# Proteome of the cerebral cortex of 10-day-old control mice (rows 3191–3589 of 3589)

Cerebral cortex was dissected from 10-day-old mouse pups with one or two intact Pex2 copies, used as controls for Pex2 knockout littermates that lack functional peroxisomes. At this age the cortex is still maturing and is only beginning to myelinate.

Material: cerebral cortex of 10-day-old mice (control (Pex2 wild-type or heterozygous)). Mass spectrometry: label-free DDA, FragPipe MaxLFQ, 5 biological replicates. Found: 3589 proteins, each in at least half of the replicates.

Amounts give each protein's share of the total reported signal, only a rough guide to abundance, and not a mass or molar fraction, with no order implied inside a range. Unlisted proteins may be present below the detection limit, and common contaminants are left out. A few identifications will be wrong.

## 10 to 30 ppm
gene	accession	protein
Aars2	Q14CH7	Alanine--tRNA ligase, mitochondrial
Abcb10	Q9JI39	ATP-binding cassette sub-family B member 10, mitochondrial
Abcb8	Q9CXJ4	Mitochondrial potassium channel ATP-binding subunit
Abcb9	Q9JJ59	ABC-type oligopeptide transporter ABCB9
Abhd11	Q8K4F5	sn-1-specific diacylglycerol lipase ABHD11
Acap2	Q6ZQK5	Arf-GAP with coiled-coil, ANK repeat and PH domain-containing protein 2
Acp6	Q8BP40	Lysophosphatidic acid phosphatase type 6
Acss1	Q99NB1	Acetyl-coenzyme A synthetase 2-like, mitochondrial
Adam10	O35598	Disintegrin and metalloproteinase domain-containing protein 10
Adck1	Q9D0L4	AarF domain-containing protein kinase 1
Adcy1	O88444	Adenylate cyclase type 1
Adcy9	P51830	Adenylate cyclase type 9
Adi1	Q99JT9	Acireductone dioxygenase
Afp	P02772	Alpha-fetoprotein
Agtpbp1	Q641K1	Cytosolic carboxypeptidase 1
Akap8	Q9DBR0	A-kinase anchor protein 8
Akap8l	Q9R0L7	A-kinase anchor protein 8-like
Aldh1a2	Q62148	Retinal dehydrogenase 2
Als2	Q920R0	Alsin
Ank1	Q02357	Ankyrin-1
Ankrd13d	Q6PD24	Ankyrin repeat domain-containing protein 13D
Ankrd17	Q99NH0	Ankyrin repeat domain-containing protein 17
Anpep	P97449	Aminopeptidase N
Apip	Q9WVQ5	Methylthioribulose-1-phosphate dehydratase
Arpin	Q9D0A3	Arpin
Arpp21	Q9DCB4	cAMP-regulated phosphoprotein 21
Arrb2	Q91YI4	Beta-arrestin-2
Ate1	Q9Z2A5	Arginyl-tRNA--protein transferase 1
Atp8a2	P98200	Phospholipid-transporting ATPase IB
B3gat3	P58158	Galactosylgalactosylxylosylprotein 3-beta-glucuronosyltransferase 3
Bag2	Q91YN9	BAG family molecular chaperone regulator 2
Bcl2l2	P70345	Bcl-2-like protein 2
Bcs1l	Q9CZP5	Mitochondrial chaperone BCS1
Bmpr2	O35607	Bone morphogenetic protein receptor type-2
Btbd17	Q9DB72	BTB/POZ domain-containing protein 17
C1qtnf4	Q8R066	Complement C1q tumor necrosis factor-related protein 4
C2cd5	Q7TPS5	C2 domain-containing protein 5
Carmil1	Q6EDY6	F-actin-uncapping protein LRRC16A
Cbl	P22682	E3 ubiquitin-protein ligase CBL
Ccdc177	Q3UHB8	Coiled-coil domain-containing protein 177
Ccz1	Q8C1Y8	Vacuolar fusion protein CCZ1 homolog
Cdc42se2	Q8BGH7	CDC42 small effector protein 2
Cdk5rap3	Q99LM2	CDK5 regulatory subunit-associated protein 3
Cdkn1b	P46414	Cyclin-dependent kinase inhibitor 1B
Cdkn2aip	Q8BI72	CDKN2A-interacting protein
Celf3	Q8CIN6	CUGBP Elav-like family member 3
Celsr2	Q9R0M0	Cadherin EGF LAG seven-pass G-type receptor 2
Cetn2	Q9R1K9	Centrin-2
Cfap418	Q3UJP5	Cilia- and flagella-associated protein 418
Champ1	Q8K327	Chromosome alignment-maintaining phosphoprotein 1
Cherp	Q8CGZ0	Calcium homeostasis endoplasmic reticulum protein
Clip3	B9EHT4	CAP-Gly domain-containing linker protein 3
Clptm1l	Q8BXA5	Lipid scramblase CLPTM1L
Clpx	Q9JHS4	ATP-dependent clpX-like chaperone, mitochondrial
Cmtm4	Q8CJ61	CKLF-like MARVEL transmembrane domain-containing protein 4
Cmtr1	Q9DBC3	Cap-specific mRNA (nucleoside-2'-O-)-methyltransferase 1
Cntn3	Q07409	Contactin-3
Commd5	Q8R395	COMM domain-containing protein 5
Commd8	Q9CZG3	COMM domain-containing protein 8
Cp	Q61147	Ceruloplasmin
Cpq	Q9WVJ3	Carboxypeptidase Q
Cpt2	P52825	Carnitine O-palmitoyltransferase 2, mitochondrial
Ctnnbl1	Q9CWL8	Beta-catenin-like protein 1
Cuedc2	Q9CXX9	CUE domain-containing protein 2
Cul4a	Q3TCH7	Cullin-4A
Dapk1	Q80YE7	Death-associated protein kinase 1
Ddhd1	Q80YA3	Phospholipase DDHD1
Ddi2	A2ADY9	Protein DDI1 homolog 2
Dennd10	Q9D8N2	DENN domain-containing protein 10
Dgkg	Q91WG7	Diacylglycerol kinase gamma
Dhrs13	Q5SS80	Dehydrogenase/reductase SDR family member 13
Dhrs7	Q9CXR1	Dehydrogenase/reductase SDR family member 7
Dhx57	Q6P5D3	Putative ATP-dependent RNA helicase DHX57
Dkc1	Q9ESX5	H/ACA ribonucleoprotein complex subunit DKC1
Dnajb14	Q149L6	DnaJ homolog subfamily B member 14
Dnajc19	Q9CQV7	Mitochondrial import inner membrane translocase subunit TIM14
Dnajc2	P54103	DnaJ homolog subfamily C member 2
Drap1	Q9D6N5	Dr1-associated corepressor
Dtymk	P97930	Thymidylate kinase
Dzip3	Q7TPV2	E3 ubiquitin-protein ligase DZIP3
Eefsec	Q9JHW4	Selenocysteine-specific elongation factor
Egfr	Q01279	Epidermal growth factor receptor
Ehd4	Q9EQP2	EH domain-containing protein 4
Enpp5	Q9EQG7	Ectonucleotide pyrophosphatase/phosphodiesterase family member 5
Eps15	P42567	Epidermal growth factor receptor substrate 15
Erlec1	Q8VEH8	Endoplasmic reticulum lectin 1
Erlin1	Q91X78	Erlin-1
Fah	P35505	Fumarylacetoacetase
Fam114a2	Q8VE88	Protein FAM114A2
Fam117b	Q3U3E2	Protein FAM117B
Fam131b	Q3TY60	Protein FAM131B
Fam177a1	Q8BR63	Protein FAM177A1
Fam234b	Q8BYI8	Protein FAM234B
Fdft1	P53798	Squalene synthase
Ferry3	Q91YN0	FERRY endosomal RAB5 effector complex subunit 3
Fhip1b	Q3U2I3	FHF complex subunit HOOK-interacting protein 1B
Fip1l1	Q9D824	Pre-mRNA 3'-end-processing factor FIP1
Flnb	Q80X90	Filamin-B
Fmn2	Q9JL04	Formin-2
Fmo1	P50285	Flavin-containing monooxygenase 1
Foxk2	Q3UCQ1	Forkhead box protein K2
Frrs1l	B1AXV0	DOMON domain-containing protein FRRS1L
Galk2	Q68FH4	N-acetylgalactosamine kinase
Garnl3	Q3V0G7	GTPase-activating Rap/Ran-GAP domain-like protein 3
Gcc2	Q8CHG3	GRIP and coiled-coil domain-containing protein 2
Gga3	Q8BMI3	ADP-ribosylation factor-binding protein GGA3
Gmpr2	Q99L27	GMP reductase 2
Golga5	Q9QYE6	Golgin subfamily A member 5
Gpc5	Q8CAL5	Glypican-5
Gprin3	Q8BWS5	G protein-regulated inducer of neurite outgrowth 3
Gramd1b	Q80TI0	Protein Aster-B
Grk3	Q3UYH7	G protein-coupled receptor kinase 3
Gsdme	Q9Z2D3	Gasdermin-E
Hars2	Q99KK9	Histidine--tRNA ligase, mitochondrial
Heatr5b	Q8C547	HEAT repeat-containing protein 5B
Hectd1	Q69ZR2	E3 ubiquitin-protein ligase HECTD1
Hikeshi	Q9DD02	Protein Hikeshi
Hmgn5	Q9JL35	High mobility group nucleosome-binding domain-containing protein 5
Homer2	Q9QWW1	Homer protein homolog 2
Ildr2	B5TVM2	Immunoglobulin-like domain-containing receptor 2
Inpp5f	Q8CDA1	Phosphatidylinositide phosphatase SAC2
Ipo11	Q8K2V6	Importin-11
Irf2bpl	Q8K3X4	Probable E3 ubiquitin-protein ligase IRF2BPL
Itih3	Q61704	Inter-alpha-trypsin inhibitor heavy chain H3
Jpt2	Q6PGH2	Jupiter microtubule associated homolog 2
Kazn	Q69ZS8	Kazrin
Kcnma1	Q08460	Calcium-activated potassium channel subunit alpha-1
Klhl22	Q99JN2	Kelch-like protein 22
Lamtor2	Q9JHS3	Ragulator complex protein LAMTOR2
Larp7	Q05CL8	La-related protein 7
Lnpep	Q8C129	Leucyl-cystinyl aminopeptidase
Lrfn4	Q80XU8	Leucine-rich repeat and fibronectin type-III domain-containing protein 4
Lrp1b	Q9JI18	Low-density lipoprotein receptor-related protein 1B
Lrrc8a	Q80WG5	Volume-regulated anion channel subunit LRRC8A
Lrrtm1	Q8K377	Leucine-rich repeat transmembrane neuronal protein 1
Luc7l	Q9CYI4	Putative RNA-binding protein Luc7-like 1
Lyplal1	Q3UFF7	Lysophospholipase-like protein 1
Maob	Q8BW75	Amine oxidase [flavin-containing] B
Map3k5	O35099	Mitogen-activated protein kinase kinase kinase 5
Map4k3	Q99JP0	Mitogen-activated protein kinase kinase kinase kinase 3
Mcf2l	Q64096	Guanine nucleotide exchange factor DBS
Mdga1	Q0PMG2	MAM domain-containing glycosylphosphatidylinositol anchor protein 1
Mdga2	P60755	MAM domain-containing glycosylphosphatidylinositol anchor protein 2
Mgrn1	Q9D074	E3 ubiquitin-protein ligase MGRN1
Miga1	Q4QQM5	Mitoguardin 1
Mios	Q8VE19	GATOR2 complex protein MIOS
Mipep	A6H611	Mitochondrial intermediate peptidase
Mkrn2	Q9ERV1	E3 ubiquitin-protein ligase makorin-2
Mmab	Q9D273	Corrinoid adenosyltransferase MMAB
Mms19	Q9D071	MMS19 nucleotide excision repair protein homolog
Mob1b	Q8BPB0	MOB kinase activator 1B
Mrpl1	Q99N96	Large ribosomal subunit protein uL1m
Mrpl23	O35972	Large ribosomal subunit protein uL23m
Mrpl24	Q9CQ06	Large ribosomal subunit protein uL24m
Mrpl40	Q9Z2Q5	Large ribosomal subunit protein mL40
Mrpl48	Q8JZS9	Large ribosomal subunit protein mL48
Mrps31	Q61733	Small ribosomal subunit protein mS31
Mrrf	Q9D6S7	Ribosome-recycling factor, mitochondrial
Msi2	Q920Q6	RNA-binding protein Musashi homolog 2
Nav3	Q80TN7	Neuron navigator 3
Ndufaf1	Q9CWX2	Complex I intermediate-associated protein 30, mitochondrial
Nemf	Q8CCP0	Ribosome quality control complex subunit NEMF
Nfix	P70257	Nuclear factor 1 X-type
Nherf2	Q9JHL1	Na(+)/H(+) exchange regulatory cofactor NHE-RF2
Niban2	Q8R1F1	Protein Niban 2
Nol4l	Q6DIB4	Nucleolar protein 4-like
Nol9	Q3TZX8	Polynucleotide 5'-hydroxyl-kinase NOL9
Ntrk2	P15209	BDNF/NT-3 growth factors receptor
Nup155	Q99P88	Nuclear pore complex protein Nup155
Nxf1	Q99JX7	Nuclear RNA export factor 1
Ocrl	Q6NVF0	Inositol polyphosphate 5-phosphatase OCRL
Osbpl9	A2A8Z1	Oxysterol-binding protein-related protein 9
Otud4	B2RRE7	OTU domain-containing protein 4
Pag1	Q3U1F9	Phosphoprotein associated with glycosphingolipid-enriched microdomains 1
Pck2	Q8BH04	Phosphoenolpyruvate carboxykinase [GTP], mitochondrial
Pdcl	Q9DBX2	Phosducin-like protein
Pds5b	Q4VA53	Sister chromatid cohesion protein PDS5 homolog B
Pgs1	Q8BHF7	CDP-diacylglycerol--glycerol-3-phosphate 3-phosphatidyltransferase, mitochondrial
Pigt	Q8BXQ2	GPI-anchor transamidase component PIGT
Pik3r4	Q8VD65	Phosphoinositide 3-kinase regulatory subunit 4
Pin4	Q9CWW6	Peptidyl-prolyl cis-trans isomerase NIMA-interacting 4
Pithd1	Q8BWR2	PITH domain-containing protein 1
Pla2g15	Q8VEB4	Lysosomal phospholipase A and acyltransferase
Plin3	Q9DBG5	Perilipin-3
Plrg1	Q922V4	Pleiotropic regulator 1
Plxdc2	Q9DC11	Plexin domain-containing protein 2
Plxnc1	Q9QZC2	Plexin-C1
Pogz	Q8BZH4	Pogo transposable element with ZNF domain
Polr2a	P08775	DNA-directed RNA polymerase II subunit RPB1
Polr2c	P97760	DNA-directed RNA polymerase II subunit RPB3
Polr2e	Q80UW8	DNA-directed RNA polymerases I, II, and III subunit RPABC1
Polr2g	P62488	DNA-directed RNA polymerase II subunit RPB7
Ppp1r12c	Q3UMT1	Protein phosphatase 1 regulatory subunit 12C
Ppp6r1	Q7TSI3	Serine/threonine-protein phosphatase 6 regulatory subunit 1
Prcp	Q7TMR0	Lysosomal Pro-X carboxypeptidase
Prkag1	O54950	5'-AMP-activated protein kinase subunit gamma-1
Prpf3	Q922U1	U4/U6 small nuclear ribonucleoprotein Prp3
Prpf31	Q8CCF0	U4/U6 small nuclear ribonucleoprotein Prp31
Prpf4	Q9DAW6	U4/U6 small nuclear ribonucleoprotein Prp4
Psd2	Q6P1I6	PH and SEC7 domain-containing protein 2
Psme3ip1	Q91WE2	PSME3-interacting protein
Ptprj	Q64455	Receptor-type tyrosine-protein phosphatase eta
Rab22a	P35285	Ras-related protein Rab-22A
Rab2b	P59279	Ras-related protein Rab-2B
Rab33a	P97950	Ras-related protein Rab-33A
Rab3ip	Q68EF0	Rab-3A-interacting protein
Ralgps2	Q9ERD6	Ras-specific guanine nucleotide-releasing factor RalGPS2
Ralyl	Q8BTF8	RNA-binding Raly-like protein
Ranbp6	Q8BIV3	Ran-binding protein 6
Rasa3	Q60790	Ras GTPase-activating protein 3
Rb1cc1	Q9ESK9	RB1-inducible coiled-coil protein 1
Rbm10	Q99KG3	RNA-binding protein 10
Rbm22	Q8BHS3	Pre-mRNA-splicing factor RBM22
Rbm26	Q6NZN0	RNA-binding protein 26
Rbm4	Q8C7Q4	RNA-binding protein 4
Rbsn	Q80Y56	Rabenosyn-5
Reln	Q60841	Reelin
Rhot2	Q8JZN7	Mitochondrial Rho GTPase 2
Rnf123	Q5XPI3	E3 ubiquitin-protein ligase RNF123
Rnf20	Q5DTM8	E3 ubiquitin-protein ligase BRE1A
Rpa1	Q8VEE4	Replication protein A 70 kDa DNA-binding subunit
Rrm1	P07742	Ribonucleoside-diphosphate reductase large subunit
Rsrc2	A2RTL5	Arginine/serine-rich coiled-coil protein 2
Sars2	Q9JJL8	Serine--tRNA ligase, mitochondrial
Sbf2	E9PXF8	Myotubularin-related protein 13
Scamp2	Q9ERN0	Secretory carrier-associated membrane protein 2
Scyl1	Q9EQC5	N-terminal kinase-like protein
Sdc3	Q64519	Syndecan-3
Sec63	Q8VHE0	Translocation protein SEC63 homolog
Sema4d	O09126	Semaphorin-4D
Serpini1	O35684	Neuroserpin
Sh3pxd2b	A2AAY5	SH3 and PX domain-containing protein 2B
Shc3	Q61120	SHC-transforming protein 3
Sirt5	Q8K2C6	NAD-dependent protein deacylase sirtuin-5, mitochondrial
Skt	A2AQ25	Sickle tail protein
Slc22a23	Q3UHH2	Solute carrier family 22 member 23
Slc23a2	Q9EPR4	Solute carrier family 23 member 2
Slc24a2	Q8BUN9	Sodium/potassium/calcium exchanger 2
Slc25a51	Q5HZI9	Mitochondrial nicotinamide adenine dinucleotide transporter SLC25A51
Slc35b2	Q91ZN5	Adenosine 3'-phospho 5'-phosphosulfate transporter 1
Slc39a7	Q31125	Zinc transporter SLC39A7
Slmap	Q3URD3	Sarcolemmal membrane-associated protein
Smarcc1	P97496	SWI/SNF complex subunit SMARCC1
Smarcd3	Q6P9Z1	SWI/SNF-related matrix-associated actin-dependent regulator of chromatin subfamily D member 3
Snap23	O09044	Synaptosomal-associated protein 23
Snrk	Q8VDU5	SNF-related serine/threonine-protein kinase
Snx32	Q80ZJ7	Sorting nexin-32
Sos1	Q62245	Son of sevenless homolog 1
Srgap1	Q91Z69	SLIT-ROBO Rho GTPase-activating protein 1
Srp14	P16254	Signal recognition particle 14 kDa protein
Srpk1	O70551	SRSF protein kinase 1
Srrm1	Q52KI8	Serine/arginine repetitive matrix protein 1
Stat3	P42227	Signal transducer and activator of transcription 3
Stk11	Q9WTK7	Serine/threonine-protein kinase STK11
Stk4	Q9JI11	Serine/threonine-protein kinase 4
Supv3l1	Q80YD1	ATP-dependent RNA helicase SUPV3L1, mitochondrial
Syt3	O35681	Synaptotagmin-3
Syvn1	Q9DBY1	E3 ubiquitin-protein ligase synoviolin
Tenm3	Q9WTS6	Teneurin-3
Tex10	Q3URQ0	Testis-expressed protein 10
Tgfbrap1	Q3UR70	Transforming growth factor-beta receptor-associated protein 1
Thnsl1	Q8BH55	Threonine synthase-like 1
Timm10b	Q9WV96	Mitochondrial import inner membrane translocase subunit Tim10 B
Tjp2	Q9Z0U1	Tight junction protein 2
Tk2	Q9R088	Thymidine kinase 2, mitochondrial
Tmem214	Q8BM55	Transmembrane protein 214
Tmem263	Q9DAM7	Transmembrane protein 263
Tor1aip1	Q921T2	Torsin-1A-interacting protein 1
Trappc2l	Q9JME7	Trafficking protein particle complex subunit 2-like protein
Trpv2	Q9WTR1	Transient receptor potential cation channel subfamily V member 2
Ubap2	Q91VX2	Ubiquitin-associated protein 2
Ubl7	Q91W67	Ubiquitin-like protein 7
Ublcp1	Q8BGR9	Ubiquitin-like domain-containing CTD phosphatase 1
Ugt8	Q64676	2-hydroxyacylsphingosine 1-beta-galactosyltransferase
Uros	P51163	Uroporphyrinogen-III synthase
Usp19	Q3UJD6	Ubiquitin carboxyl-terminal hydrolase 19
Usp39	Q3TIX9	Ubiquitin carboxyl-terminal hydrolase 39
Vangl2	Q91ZD4	Vang-like protein 2
Vasp	P70460	Vasodilator-stimulated phosphoprotein
Vipas39	Q8BGQ1	Spermatogenesis-defective protein 39 homolog
Vps18	Q8R307	Vacuolar protein sorting-associated protein 18 homolog
Vps4b	P46467	Vacuolar protein sorting-associated protein 4B
Vti1a	O89116	Vesicle transport through interaction with t-SNAREs homolog 1A
Washc4	Q3UMB9	WASH complex subunit 4
Wdr11	Q8K1X1	WD repeat-containing protein 11
Wdr45b	Q9CR39	WD repeat domain phosphoinositide-interacting protein 3
Wdr5	P61965	WD repeat-containing protein 5
Xrcc1	Q60596	DNA repair protein XRCC1
Ylpm1	Q9R0I7	YLP motif-containing protein 1
Zc3h18	Q0P678	Zinc finger CCCH domain-containing protein 18
Znf638	Q61464	Zinc finger protein 638
Zpr1	Q62384	Zinc finger protein ZPR1
Zzef1	Q5SSH7	Zinc finger ZZ-type and EF-hand domain-containing protein 1

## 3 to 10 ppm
gene	accession	name
Acot11	Q8VHQ9	Acyl-coenzyme A thioesterase 11
Aftph	Q80WT5	Aftiphilin
Akap1	O08715	A-kinase anchor protein 1, mitochondrial
Akap10	O88845	A-kinase anchor protein 10, mitochondrial
Arhgap20	Q6IFT4	Rho GTPase-activating protein 20
Arid1b	E9Q4N7	AT-rich interactive domain-containing protein 1B
Arl10	Q9QXJ4	ADP-ribosylation factor-like protein 10
Atpaf2	Q91YY4	ATP synthase mitochondrial F1 complex assembly factor 2
B4galnt1	Q09200	Beta-1,4 N-acetylgalactosaminyltransferase 1
Bicd1	Q8BR07	Protein bicaudal D homolog 1
Bin2	D3Z6Q9	Bridging integrator 2
Ca1	P13634	Carbonic anhydrase 1
Cacnb3	P54285	Voltage-dependent L-type calcium channel subunit beta-3
Carmil3	Q3UFQ8	Capping protein, Arp2/3 and myosin-I linker protein 3
Casp7	P97864	Caspase-7
Ccm2	Q8K2Y9	Cerebral cavernous malformations protein 2 homolog
Cdc16	Q8R349	Cell division cycle protein 16 homolog
Cdk9	Q99J95	Cyclin-dependent kinase 9
Cgref1	Q8R1U2	Cell growth regulator with EF hand domain protein 1
Cit	P49025	Citron Rho-interacting kinase
Cntn5	P68500	Contactin-5
Coro2a	Q8C0P5	Coronin-2A
Crybb1	Q9WVJ5	Beta-crystallin B1
Dab2	P98078	Disabled homolog 2
Dnajc10	Q9DC23	DnaJ homolog subfamily C member 10
Dnajc24	Q91ZF0	DnaJ homolog subfamily C member 24
Fchsd2	Q3USJ8	F-BAR and double SH3 domains protein 2
Fhip2a	Q8CDM8	FHF complex subunit HOOK interacting protein 2A
Gfod1	Q3UHD2	Glucose-fructose oxidoreductase domain-containing protein 1
Gramd1a	Q8VEF1	Protein Aster-A
Gramd4	Q8CB44	GRAM domain-containing protein 4
Hdac1	O09106	Histone deacetylase 1
Ilkap	Q8R0F6	Integrin-linked kinase-associated serine/threonine phosphatase 2C
Iqgap2	Q3UQ44	Ras GTPase-activating-like protein IQGAP2
Kcna6	Q61923	Potassium voltage-gated channel subfamily A member 6
Kcnq2	Q9Z351	Potassium voltage-gated channel subfamily KQT member 2
L2hgdh	Q91YP0	L-2-hydroxyglutarate dehydrogenase, mitochondrial
Lars2	Q8VDC0	Probable leucine--tRNA ligase, mitochondrial
Lemd3	Q9WU40	Inner nuclear membrane protein Man1
Lsm11	Q8BUV6	U7 snRNA-associated Sm-like protein LSm11
Macrod2	Q3UYG8	ADP-ribose glycohydrolase MACROD2
Map3k7	Q62073	Mitogen-activated protein kinase kinase kinase 7
Mrpl2	Q9D773	Large ribosomal subunit protein uL2m
Mrps15	Q9DC71	Small ribosomal subunit protein uS15m
Mrps6	P58064	Small ribosomal subunit protein bS6m
Myl6b	Q8CI43	Myosin light chain 6B
Nat10	Q8K224	RNA cytidine acetyltransferase
Nckipsd	Q9ESJ4	NCK-interacting protein with SH3 domain
Ncoa7	Q6DFV7	Nuclear receptor coactivator 7
Nfib	P97863	Nuclear factor 1 B-type
Nhlrc2	Q8BZW8	NHL repeat-containing protein 2
Nop16	Q9CPT5	Nucleolar protein 16
Nr3c1	P06537	Glucocorticoid receptor
Nup214	Q80U93	Nuclear pore complex protein Nup214
Osbpl2	Q8BX94	Oxysterol-binding protein-related protein 2
Pdpr	Q7TSQ8	Pyruvate dehydrogenase phosphatase regulatory subunit, mitochondrial
Pdzd8	B9EJ80	PDZ domain-containing protein 8
Phf14	Q9D4H9	PHD finger protein 14
Pi4k2a	Q2TBE6	Phosphatidylinositol 4-kinase type 2-alpha
Pls1	Q3V0K9	Plastin-1
Ppil4	Q9CXG3	Peptidyl-prolyl cis-trans isomerase-like 4
Ppp4r1	Q8K2V1	Serine/threonine-protein phosphatase 4 regulatory subunit 1
Ppp4r3a	Q6P2K6	Serine/threonine-protein phosphatase 4 regulatory subunit 3A
Pptc7	Q6NVE9	Protein phosphatase PTC7 homolog
Prrc2b	Q7TPM1	Protein PRRC2B
Prrt3	Q6PE13	Proline-rich transmembrane protein 3
Q3UE31	Q3UE31	Uncharacterized protein KIAA0930 homolog
Rab30	Q923S9	Ras-related protein Rab-30
Ranbp10	Q6VN19	Ran-binding protein 10
Rars2	Q3U186	Probable arginine--tRNA ligase, mitochondrial
Rasgrf1	P27671	Ras-specific guanine nucleotide-releasing factor 1
Raver1	Q9CW46	Ribonucleoprotein PTB-binding 1
Retreg3	Q9CQV4	Reticulophagy regulator 3
Rgs12	Q8CGE9	Regulator of G-protein signaling 12
Rictor	Q6QI06	Rapamycin-insensitive companion of mTOR
Rtf1	A2AQ19	RNA polymerase-associated protein RTF1 homolog
Rwdd2a	Q9D9S3	RWD domain-containing protein 2A
Scpep1	Q920A5	Retinoid-inducible serine carboxypeptidase
Sdk2	Q6V4S5	Protein sidekick-2
Selenoo	Q9DBC0	Protein adenylyltransferase SelO, mitochondrial
Senp7	Q8BUH8	Sentrin-specific protease 7
Sidt1	Q6AXF6	SID1 transmembrane family member 1
Smcr8	Q3UMB5	Guanine nucleotide exchange protein SMCR8
Smpd2	O70572	Sphingomyelin phosphodiesterase 2
Sorcs1	Q9JLC4	VPS10 domain-containing receptor SorCS1
Stk38	Q91VJ4	Serine/threonine-protein kinase 38
Stx5	Q8K1E0	Syntaxin-5
Syne2	Q6ZWQ0	Nesprin-2
Tacc2	Q9JJG0	Transforming acidic coiled-coil-containing protein 2
Tapt1	Q4VBD2	Transmembrane anterior posterior transformation protein 1
Tax1bp1	Q3UKC1	Tax1-binding protein 1 homolog
Tcf20	Q9EPQ8	Transcription factor 20
Tcf4	Q60722	Transcription factor 4
Tsc1	Q9EP53	Hamartin
Tsc22d1	P62500	TSC22 domain family protein 1
Tspyl4	Q8VD63	Testis-specific Y-encoded-like protein 4
Ttc9c	Q810A3	Tetratricopeptide repeat protein 9C
Txlna	Q6PAM1	Alpha-taxilin
Ubtd2	Q6PGH0	Ubiquitin domain-containing protein 2
Uckl1	Q91YL3	Uridine-cytidine kinase-like 1
Usp8	Q80U87	Ubiquitin carboxyl-terminal hydrolase 8
Vps39	Q8R5L3	Vam6/Vps39-like protein
Zc3h14	Q8BJ05	Zinc finger CCCH domain-containing protein 14
Znrf2	Q71FD5	E3 ubiquitin-protein ligase ZNRF2

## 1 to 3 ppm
gene_name	accession	name
Psmg1	Q9JK23	Proteasome assembly chaperone 1

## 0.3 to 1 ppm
gene_name	accession	description
Sp3	O70494	Transcription factor Sp3